Title: Rattus norvegicus Catenin alpha-1 (Ctnna1)

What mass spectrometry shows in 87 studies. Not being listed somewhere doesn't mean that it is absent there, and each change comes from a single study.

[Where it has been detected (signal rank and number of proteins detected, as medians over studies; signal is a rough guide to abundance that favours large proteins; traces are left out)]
cardiomyocyte-neuron co-culture  #90 of 2500 (1 study)
R28 cells  #130 of 4200 (1 study)
neurointermediate lobe of pituitary  #180 of 7400 (2 studies, 170 to 190)
cardiomyocytes  #190 of 4000 (3 studies, 100 to 220)
primitive heart tube  #260 of 7100 (1 study)
lung  #320 of 7600 (2 studies, 290 to 360)
right ventricle  #310 of 5300 (1 study)
right atrium  #360 of 5700 (1 study)
left atrium  #360 of 5600 (1 study)
INS-1 cells  #340 of 5000 (1 study)
colon  #210 of 1800 (1 study)
cardiac fibroblasts  #260 of 2800 (1 study)
left ventricle  #370 of 5400 (1 study)
prostate  #320 of 3900 (1 study)
heart left ventricle  #300 of 3300 (5 studies, 120 to 730)
heart primordium  #450 of 7200 (1 study)
heart  #380 of 3200 (10 studies, middle half 240 to 450)
astrocytes  #370 of 2200 (2 studies, 330 to 410)
Sertoli cells  #560 of 4400 (1 study)
INS-1E cells  #760 of 6300 (2 studies, 360 to 1200)
liver  #570 of 3500 (9 studies, middle half 470 to 890)
nucleus accumbens  #760 of 5900 (2 studies, 610 to 900)
atrial cardiomyocytes  #650 of 4400 (1 study)
glomerulus  #780 of 6200 (1 study)
cultured neuronal cells  #830 of 6300 (1 study)
submandibular gland  #720 of 4700 (1 study)
kidney tubules  #820 of 5900 (1 study)
kidney  #850 of 6200 (4 studies, 730 to 930)
oligodendrocyte precursor cells  #640 of 3400 (1 study)
medial prefrontal cortex  #870 of 4500 (1 study)
cerebellar white matter  #940 of 4900 (1 study)
medial amygdala  #960 of 4500 (1 study)
RCS cells  #840 of 3400 (1 study)
trigeminal ganglion  #1100 of 4800 (1 study)
bone marrow mesenchymal stromal cells  #1400 of 7300 (1 study)
neocortex  #940 of 3300 (1 study)
C6 cells  #470 of 770 (1 study)
cortical neurons  #990 of 3300 (2 studies, 600 to 1400)
hippocampus  #1200 of 4600 (8 studies, middle half 820 to 1500)
ovary  #850 of 2400 (1 study)
skin  #520 of 780 (1 study)
frontal cortex  #1500 of 5800 (2 studies, 500 to 2400)
cerebellum molecular layer  #1500 of 5100 (1 study)
cochlea  #1000 of 2000 (1 study)
spinal cord  #1900 of 6700 (2 studies, 1600 to 2100)
ependymal cells  #780 of 1100 (1 study)
brain  #1400 of 3600 (4 studies, 1400 to 1700)
primary hepatocytes  #1100 of 2200 (1 study)
PC12 cells  #1500 of 3700 (2 studies, 1400 to 1500)
NR8383 cells  #2100 of 6000 (1 study)
testis  #1800 of 4400 (2 studies, 1600 to 2100)
thymus  #1700 of 3800 (1 study)
skeletal muscle  #1900 of 3400 (1 study)
spermatids  #2700 of 4200 (1 study)

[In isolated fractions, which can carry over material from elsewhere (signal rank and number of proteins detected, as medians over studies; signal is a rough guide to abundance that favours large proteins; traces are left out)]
L6 myoblasts, membranes  #150 of 6200 (1 study)
cardiomyocytes, membranes and myofilaments  #87 of 1500 (1 study)
INS-1E cells, nucleus  #390 of 9300 (1 study)
frontal cortex, synaptosomes  #370 of 6700 (1 study)
hippocampus, synaptoneurosomes  #390 of 3800 (1 study)
right ventricle, mitochondria  #330 of 2500 (1 study)
cultured neuronal cells, culture medium  #440 of 2900 (1 study)
juxtamedullary renal cortex, depleted of abundant proteins  #370 of 1500 (1 study)
outer renal cortex, depleted of abundant proteins  #380 of 1500 (1 study)
INS-1E cells, membranes  #1400 of 9300 (1 study)
liver, microsomes  #1200 of 5400 (1 study)
INS-1E cells, cytoplasm  #1900 of 6800 (1 study)

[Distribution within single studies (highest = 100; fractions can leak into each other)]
lung 100, kidney 53, skeletal muscle 13, testis 12
fractions of INS-1E cells: nucleus 100, whole 18, membranes 14, cytoplasm 9

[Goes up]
rat alveolar macrophage NR8383 cells | iE-DAP (24 h) vs untreated | 1.6x (n=4)

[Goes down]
membrane-enriched fraction of rat L6 myoblast cell line differentiated into myotubes | 1 day of differentiation vs undifferentiated myoblasts | 1.5x (n=3)
membrane-enriched fraction of rat L6 myoblast cell line differentiated into myotubes | 7-day myotubes vs undifferentiated myoblasts | 2.1x (n=3)
primary cells from DMBA-induced mammary tumours of female Wistar rats, expanded in culture | 3D spheroid culture vs 2D monolayer culture | 1.6x (n=5)

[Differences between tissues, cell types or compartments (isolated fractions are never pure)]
Rattus norvegicus brain | synaptic vesicle fraction vs synaptosome fraction | 7.7x lower (n=3)
Rattus norvegicus INS-1E cells | cytoplasm vs total lysate | 2.6x lower (n=3)
Rattus norvegicus INS-1E cells | membrane fraction vs total lysate | 1.6x lower (n=3)
Rattus norvegicus INS-1E cells | nucleus vs total lysate | 5.4x higher (n=3)
Rattus norvegicus | lung vs kidney | 1.8x higher (n=4)
Rattus norvegicus | leg muscle vs kidney | 3.7x lower (n=4)
Rattus norvegicus | testis vs kidney | 4.1x lower (n=4)